# TG 16:1_31:1

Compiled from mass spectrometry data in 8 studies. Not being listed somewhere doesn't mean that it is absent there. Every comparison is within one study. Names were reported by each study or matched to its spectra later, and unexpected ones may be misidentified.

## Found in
  blood plasma (Homo sapiens) | 2 studies
  blood serum (Homo sapiens) | 1 study
  umbilical cord blood plasma (Homo sapiens) | 1 study
  MCF-7 cells (Homo sapiens) | 1 study
  T-47D cells (Homo sapiens) | 1 study
  A549 cells (Homo sapiens) | 1 study
  bone marrow-derived macrophages (Mus musculus) | 1 study
  liver (Mus musculus) | 1 study

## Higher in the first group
  bone marrow-derived macrophages from male C57BL/6J mice; TLR7 ligand (48 h) vs untreated: quantified only in TLR7 (n=4)
  bone marrow-derived macrophages differentiated in culture from C57BL/6J mice; TLR2 ligand (24 h) vs untreated: 1.8× (n=4)
  bone marrow-derived macrophages differentiated in culture from C57BL/6J mice; TLR3 ligand (24 h) vs untreated: 1.5× (n=4)
  bone marrow-derived macrophages differentiated in culture from C57BL/6J mice; TLR7 ligand (24 h) vs untreated: 1.8× (n=4)
  bone marrow-derived macrophages differentiated in culture from C57BL/6J mice; TLR9 ligand (24 h) vs untreated: 2.2× (n=4)
  bone marrow-derived macrophages differentiated in culture from C57BL/6J mice; TLR7 ligand (48 h) vs untreated: quantified only in TLR7 48 h (n=4)
  bone marrow-derived macrophages from C57BL/6J mice; TLR7 ligand (48 h) vs untreated: quantified only in WT TLR7 (n=4)
  bone marrow-derived macrophages from C57BL/6J mice; TLR9 ligand (48 h) vs untreated: quantified only in WT TLR9 (n=4)
  bone marrow-derived macrophages from C57BL/6J mice, IFNAR knockout; TLR4 ligand vs untreated, in IFNAR knockout cells: quantified only in TLR4 (n=4)

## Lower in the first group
  human T-47D breast cancer cells; giredestrant plus palbociclib (7 days) vs DMSO: 1.8× (n=4)